**JMY (Junction-mediating and -regulatory protein), Homo sapiens [Q8N9B5]**

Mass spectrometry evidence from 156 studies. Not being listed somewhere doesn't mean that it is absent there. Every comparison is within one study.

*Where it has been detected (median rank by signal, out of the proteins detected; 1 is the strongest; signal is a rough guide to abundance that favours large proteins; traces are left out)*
• prefrontal cortex; no. 2200 of 8500 (1 study)
• NCI-H929 cells; no. 2800 of 8500 (1 study)
• SK-MEL-28 cells; no. 3300 of 11000 (1 study)
• A549 cells (Homo sapiens with Simian adenovirus Y25 with Severe acute respiratory syndrome coronavirus 2); no. 2500 of 6400 (1 study)
• EBC-1 cells; no. 2900 of 7100 (1 study)
• BT-549 cells; no. 3100 of 7200 (2 studies, 2800 to 3400)
• KCNR cells; no. 3500 of 8700 (1 study)
• KBM-7 cells; no. 3400 of 7500 (1 study)
• HFFF-TERT fibroblasts (Homo sapiens with Human betaherpesvirus 5); no. 3400 of 7800 (1 study)
• low-grade serous ovarian carcinoma cell lines; no. 3000 of 5500 (1 study)
• skin fibroblasts; no. 3400 of 7300 (2 studies, 3200 to 3700)
• medulloblastoma; no. 3600 of 8200 (1 study)
• medulloblastoma tumor; no. 3700 of 8300 (1 study)
• Kasumi-1 cells; no. 2700 of 4200 (1 study)
• induced pluripotent stem cells; no. 3800 of 8000 (3 studies, 3800 to 5000)
• iPSC-derived neurons; no. 3900 of 8100 (3 studies, 2400 to 5700)
• osteosarcoma cells; no. 3700 of 7100 (1 study)
• NALM-6 cells; no. 3900 of 8100 (1 study)
• differentiated neural progenitor cells; no. 3400 of 5900 (1 study)
• SK-BR-3 cells; no. 3300 of 5600 (1 study)
• prostate cancer cells; no. 4400 of 9600 (1 study)
• MDA-MB-231-LM2 cells; no. 3400 of 5600 (1 study)
• A549 cells; no. 4000 of 8000 (4 studies, 2700 to 5400)
• cerebral cortex; no. 3400 of 5600 (1 study)
• osteoblasts; no. 3900 of 7100 (1 study)
• JJN-3 cells; no. 4300 of 8400 (1 study)
• cervical squamous cell carcinoma cells; no. 3700 of 6300 (1 study)
• GSC456 glioblastoma stem cells; no. 3900 of 7000 (1 study)
• SH-SY5Y cells; no. 4500 of 9000 (4 studies, 3500 to 5200)
• Ishikawa cells; no. 3900 of 6800 (1 study)
• HEK293 cells; no. 4100 of 7500 (16 studies, middle half 3500 to 4800)
• MM.1S cells; no. 4200 of 7600 (2 studies, 3600 to 4800)
• luminal progenitor cells; no. 3700 of 5800 (1 study)
• lymphoma cell lines; no. 4600 of 9100 (1 study)
• T47D cells; no. 3800 of 6200 (2 studies, 3200 to 4400)
• dermal microvascular endothelial cells; no. 3900 of 6500 (1 study)
• PSN1 cells; no. 4600 of 8900 (1 study)
• proximal tubular epithelial cells; no. 3900 of 6400 (1 study)
• Huh7 cells; no. 4600 of 9000 (2 studies, 4600 to 4700)
• SKOV3-IP1 cells; no. 3900 of 6300 (1 study)
• kidney tubular epithelial cells; no. 4700 of 9200 (1 study)
• HAP1 cells; no. 4200 of 7200 (5 studies, 2900 to 5600)
• foreskin fibroblasts; no. 4200 of 7200 (1 study)
• SUM159PT cells; no. 3700 of 5600 (1 study)
• HT-1080 cells; no. 4700 of 8900 (1 study)
• MAST109 cells; no. 4700 of 8700 (1 study)
• SW620 cells; no. 4400 of 7900 (1 study)
• 1321N1 cells; no. 5200 of 11000 (1 study)
• MDA-MB-468 cells; no. 4600 of 8200 (2 studies, 3100 to 6000)
• giant cell tumor of bone cells; no. 4200 of 7000 (1 study)
• PC-3 cells; no. 4600 of 8300 (2 studies, 4300 to 4900)
• Merkel cell carcinoma xenograft tumor (Homo sapiens with Mus musculus); no. 5200 of 11000 (1 study)
• KM12L4a cells; no. 3800 of 5600 (1 study)
• MDA-MB-231 cells; no. 4300 of 7000 (7 studies, 3200 to 6400)
• SW480 cells; no. 4500 of 7900 (1 study)
• RKO cells; no. 4300 of 7100 (2 studies, 4000 to 4700)
• NB1 cells; no. 4700 of 8300 (2 studies, 3500 to 5900)
• tumor; no. 4100 of 6200 (1 study)
• HCT116 cells; no. 4700 of 8200 (4 studies, 3600 to 5700)
• MCF10A cells; no. 4500 of 7500 (2 studies, 2900 to 6000)
• Mast97 cells; no. 4800 of 8700 (1 study)
• glioblastoma cells; no. 4800 of 8700 (2 studies, 4600 to 5000)
• NCI-H660 cells; no. 5000 of 9500 (1 study)
• HEK293T cells; no. 4300 of 6700 (8 studies, middle half 3800 to 4700)
• A375 cells; no. 4700 of 8100 (3 studies, 4600 to 5500)
• D283 Med cells; no. 5100 of 9600 (1 study)
• HT-29 cells; no. 4700 of 8300 (2 studies, 3700 to 5700)
• HFFF-TERT fibroblasts (Homo sapiens with human cytomegalovirus); no. 4500 of 7300 (1 study)
• embryonic stem cells; no. 5100 of 9200 (2 studies, 4900 to 5200)
• Jurkat cells; no. 4500 of 7300 (2 studies, 4300 to 4800)
• cerebral organoids; no. 4700 of 7700 (2 studies, 4500 to 4900)
• T-ALL cells; no. 4600 of 7500 (1 study)
• KM12SM cells; no. 4400 of 6700 (1 study)
• embryoid bodies; no. 4600 of 7200 (1 study)
• bone marrow mesenchymal stem cells; no. 4600 of 7100 (1 study)
• cortical organoids; no. 4200 of 6100 (1 study)
• 22Rv1 cells; no. 4700 of 7300 (1 study)
• DLD-1 cells; no. 5300 of 9300 (2 studies, 4500 to 6100)
• Flp-In T-REx 293 cells; no. 5100 of 8300 (1 study)
• HEK293 Flp-In cells; no. 5100 of 8400 (1 study)
• ARPE-19 cells; no. 5100 of 8300 (1 study)
• iPSC-derived retinal pigment epithelium; no. 4900 of 7600 (1 study)
• LP-1 cells; no. 5100 of 8100 (1 study)
• induced neurons; no. 5000 of 7800 (2 studies, 3700 to 6300)
• K562 cells; no. 5200 of 8100 (1 study)
• MFM223 and MDA-MB-231 cells; no. 4800 of 6900 (1 study)
• DAOY cells; no. 4800 of 7000 (1 study)
• MCF7 cells; no. 5100 of 7800 (5 studies, 3900 to 5900)
• 293T cells (Homo sapiens with Severe acute respiratory syndrome coronavirus 2); no. 5000 of 7600 (1 study)
• BT-474 cells; no. 5100 of 7700 (2 studies, 3300 to 6900)
• fibroblasts; no. 5000 of 7300 (1 study)
• BT-20 cells; no. 5300 of 8100 (1 study)
• fibroblasts (Homo sapiens with Murine respirovirus); no. 5000 of 7300 (1 study)
• 293T cells; no. 5100 of 7600 (1 study)
• valve interstitial cells; no. 5200 of 7600 (1 study)
• SEM cells; no. 5400 of 8100 (1 study)
• COR-L24 cells; no. 5500 of 8500 (1 study)
• MD55A3 cells; no. 5300 of 7700 (1 study)
• LS180 cells; no. 6400 of 11000 (1 study)
• trophectoderm-like cells; no. 5700 of 8600 (1 study)
• OPM-2 cells; no. 5600 of 8100 (1 study)
• SW1463 cells; no. 5800 of 8600 (1 study)
• T-REx-293 cells; no. 5900 of 8900 (1 study)

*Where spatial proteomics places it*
• cytosol, including cytoskeleton; MCF7 cells, NCI-H322 cells
• cytosol; HEK293 cells, iNeurons
• actin cytoskeleton, cytosol; HEK293 cells

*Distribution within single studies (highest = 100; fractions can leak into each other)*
• SUM185PE cells 100, HCC2157 cells 72, HCC1599 cells 66, MDA-MB-468 cells 64, down to HCC1937 cells 46
• induced pluripotent stem cells 100, HT-29 cells 75, RKO cells 46
• KARPAS-45 cells 100, ALL-PO cells 75, COG-LL-317 cells 73, NALL-1 cells 72, down to COG-LL-394h cells 15

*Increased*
• SARS-CoV-2 infection (24 h) vs mock [human Calu-3 cells]: 1.4× (n=3)
• cortical organoids (IDMA medium) vs undifferentiated iPSCs [10-week cortical organoids differentiated from human induced pluripotent stem cells vs human induced pluripotent stem cells (UCLiOO017-A-1 line)]: 2× (n=3)
• Torin vs DMSO [cultured human cells (FamC set)]: 2× (n=4)
• Torin plus ATR inhibitor vs Torin alone [cultured human cells (FamC set)]: 1.5× (n=4)
• polychromatophilic stage vs late basophilic stage [FACS-sorted erythroid cells from in vitro differentiation of human CD34+ hematopoietic stem and progenitor cells]: 1.6× (n=4)
• 5 µM FRB44 vs untreated [patient-derived GNS166 glioma stem cells cultured as adherent neural stem cell cultures]: 1.7× (n=4)
• DMAC1 knockout vs wild type [human HEK293T cells]: 2.3× (n=3)
• Torin2 (24 h) vs DMSO [human HMC3 microglial cells]: 3× (n=3)
• replicative senescent vs proliferative [NP-40-insoluble fraction of human IMR90 lung fibroblasts]: 1.6× (n=4)
• replicative senescent vs proliferative [total lysate of human IMR90 lung fibroblasts]: 1.7× (n=4)
• DMAG-17 (3 days) vs untreated [proliferative early-passage human IMR90 lung fibroblasts]: 2.6× (n=3)
• serum starvation (0.01% FBS, 1 day) vs complete medium [proliferative early-passage human IMR90 lung fibroblasts]: 2.2× (n=3)
• replicative senescence vs proliferative, both treated with 8 uM Bortezomib for 4 h [human IMR90 lung fibroblasts]: 1.7× (n=4)
• Ngn2-induced neurons (18 days) vs hiPSCs [human hiPSC-derived Ngn2-induced neurons vs human hiPSCs]: 6× (n=2)
• day 1 vs day 0 of neuronal differentiation [H9 human embryonic stem cells differentiating into induced neurons by NGN2 induction]: 1.3× (n=2)
• day 2 vs day 0 of neuronal differentiation [H9 human embryonic stem cells differentiating into induced neurons by NGN2 induction]: 1.4× (n=2)
• ATG12 knockout vs wild type [day-12 induced neurons derived from human H9 embryonic stem cells]: 1.8× (n=3)
• day 4 of differentiation vs day 0 iPSCs [human Ff-I01 iPSCs differentiated into hepatocyte-like cells in 2D culture]: 1.9× (n=2)
• chronic BRAF-inhibitor resistant vs parental, both DMSO-treated [human K029A melanoma cells]: 1.4× (n=3)
• differentiation day 2 (48 h) vs proliferating myoblasts (day -1) [immortalized human KM155C25 skeletal muscle satellite cells]: 1.6× (n=3)
• differentiation day 3 (72 h) vs proliferating myoblasts (day -1) [immortalized human KM155C25 skeletal muscle satellite cells]: 1.7× (n=3)
• differentiation day 4 (96 h) vs proliferating myoblasts (day -1) [immortalized human KM155C25 skeletal muscle satellite cells]: 1.8× (n=3)
• compound T (48 h) vs DMSO [human LNCaP cells]: 1.7× (n=3)
• IFN-γ (48 h) vs no IFN-γ, both with PTP4A1 siRNA [human NCI-H1944 lung adenocarcinoma cells]: 1.4× (n=3)
• RMC-7977 (168 h) vs DMSO [human PANC-1 pancreatic cancer cells]: 1.6× (n=3)
• 5 uM brequinar (7 days) vs DMSO [human PaTu-8902 pancreatic cancer cells]: 1.5× (n=3)
• compound T (48 h) vs DMSO [human PC3 cells]: 2× (n=3)
• day 8 vs day 0 of neuronal induction, 2D culture [human ReNcell neural stem cells differentiated into neurons]: 1.5× (n=2)
• rosiglitazone vs DMSO (8 days) [in vitro differentiated human SGBS adipocytes]: 1.6× (n=3)
• 10 µM TBBPS vs DMSO (8 days) [in vitro differentiated human SGBS adipocytes]: 1.6× (n=4)
• MVA infection (12 h) vs mock-infected (12 h) [PMA-differentiated human THP-1 macrophages]: 1.3× (n=2)
• MVA infection with cytosine arabinoside (12 h) vs mock-infected (12 h) [PMA-differentiated human THP-1 macrophages]: 1.3× (n=2)
• 100 mM ethanol for 48 h vs untreated [human VL-17A cells (HepG2 derivative overexpressing alcohol dehydrogenase and CYP2E1)]: 1.6× (n=5)

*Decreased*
• embryoid bodies vs iPSCs [embryoid bodies differentiated from human hi12 iPSCs vs human hi12 induced pluripotent stem cells]: 1.5× (n=3)
• embryoid body differentiation vs undifferentiated stem cells [embryoid bodies differentiated from human HS980 embryonic stem cells vs human HS980 embryonic stem cells]: 1.3× (n=3)
• MG132 vs DMSO in cysteine-free medium [human HEK293T cells]: 1.8× (n=4)
• MLN4924 vs DMSO in cysteine-free medium [human HEK293T cells]: 1.7× (n=4)
• day 17 of differentiation vs day 0 [human induced pluripotent stem cells differentiated into keratinocytes in culture]: 2.1× (n=5)
• 10 nM R1881 vs ethanol vehicle [human LNCaP cells grown in charcoal-stripped serum medium]: 1.7× (n=3)
• long-term estrogen-deprived (LTED) vs parental, both serum-starved and unstimulated [human MCF7 breast cancer cells]: 1.8× (n=3)
• long-term estrogen-deprived (LTED) cells in their own estrogen-free medium vs parental cells in normal medium [human MCF7 breast cancer cells]: 1.9× (n=3)
• tamoxifen-resistant (TAMR) cells with 4-hydroxytamoxifen vs parental cells in normal medium [human MCF7 breast cancer cells]: 1.9× (n=3)
• long-term estrogen deprivation vs parental regular medium [human MCF7 breast cancer cells]: 1.7× (n=3)
• PRLX-93936 (500 nM, 10 h) vs DMSO [human PANC-1 pancreatic cancer cells]: 1.6× (n=3)
• PC3 prostate cancer cells vs benign RWPE-1 cells, both in MEM [human PC3 prostate cancer cells vs human RWPE-1 benign prostate epithelial cells]: 1.9× (n=3)

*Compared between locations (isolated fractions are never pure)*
• HT-29 cells vs iPSCs [Homo sapiens]: 1.3× lower (n=3)
• RKO cells vs iPSCs [Homo sapiens]: 2.2× lower (n=3)

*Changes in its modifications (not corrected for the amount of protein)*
• S115 phosphorylation (Q8N9B5): 30 min anti-IgM stimulation vs unstimulated, both with DMSO solvent [human BL-2 Burkitt lymphoma cells]: 1.6× lower (n=2)
• S115 phosphorylation (Q8N9B5): 10% serum (10 min) vs untreated [human cardiac myocytes (HCM) in culture]: 1.6× lower (n=4)
• S115 phosphorylation (Q8N9B5): 10% serum (10 min) vs untreated [human HaCaT cells]: 1.8× lower (n=4)
• S115 phosphorylation (Q8N9B5): long-term estrogen-deprived (LTED) cells in their own estrogen-free medium vs parental cells in normal medium [human MCF7 breast cancer cells]: 6.7× lower (n=3)
• S115 phosphorylation (Q8N9B5): 10% serum (10 min) vs untreated [human ML-1 cells]: 1.6× lower (n=4)
• S115 phosphorylation (Q8N9B5): 4 days vs 0 min of differentiation [human pluripotent stem cells differentiating into cerebral organoids]: 1.6× lower (n=4)
• S115 phosphorylation (Q8N9B5): 8 days vs 0 min of differentiation [human pluripotent stem cells differentiating into cerebral organoids]: 1.5× lower (n=4)
• S58 phosphorylation (Q8N9B5): 8 days vs 0 min of differentiation [human pluripotent stem cells differentiating into cerebral organoids]: 1.4× higher (n=4)
• S713 phosphorylation (Q8N9B5): activation for 6 h vs unstimulated [human Jurkat T cells]: 2× lower (n=3)
• S713 phosphorylation (Q8N9B5): cisplatin for 24 h vs untreated, V5-CT45 cells [human OVCAR5 ovarian cancer cells]: 1.9× lower (n=4)
• S713 phosphorylation (Q8N9B5): kinase-dead DYRK1A(K188R)-SFB vs wild-type DYRK1A-SFB overexpression [human RPE-1 retinal pigment epithelial cells]: 1.8× lower (n=4)
• S713 phosphorylation (Q8N9B5): 2 µM rosiglitazone vs solvent control [differentiated human SGBS adipocytes at day 12]: 3.8× higher (n=4)
• S713 phosphorylation (Q8N9B5): 10 µM L41 (72 h) vs untreated [human U251 glioblastoma cells]: 2.2× lower (n=4)
• S713 phosphorylation (Q8N9B5): 10 µM ALGERNON (72 h) vs untreated [human U251 glioblastoma cells]: 1.7× lower (n=4)
• S888 phosphorylation (Q8N9B5): 10% serum (10 min) vs untreated [human HaCaT cells]: 43× higher (n=4)
• S888 phosphorylation (Q8N9B5): 10% serum (10 min) vs untreated [human MIA PaCa-2 cells]: 11× higher (n=4)
• S946 phosphorylation (Q8N9B5): CRP-XL (10 µg/ml, 5 min) vs resting [washed blood platelets from healthy adult volunteers]: 3.8× higher (n=5)
• S974 phosphorylation (Q8N9B5): DYRK1B-SFB overexpression (doxycycline, 36 h) vs DYRK1B control line [human RPE1 epithelial cells]: 2× lower (n=2)